**Mitochondrial import inner membrane translocase subunit TIM22 (Timm22) in Cricetulus griseus [G3HTH2]**

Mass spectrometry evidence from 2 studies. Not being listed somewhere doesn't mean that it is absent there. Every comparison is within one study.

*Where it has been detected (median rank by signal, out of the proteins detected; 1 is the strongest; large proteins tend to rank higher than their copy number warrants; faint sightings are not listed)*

  CHO-K1 cells — #2400 of 5000 (2 studies, 1700 to 3000)
  CHO-K1GS cells — #2500 of 4700 (1 study)

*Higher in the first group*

  stationary phase (168 h) vs exponential growth phase (96 h) — non-antibody-producing CHO-K1GS cells grown in shake-flask culture — 1.8× (n=4)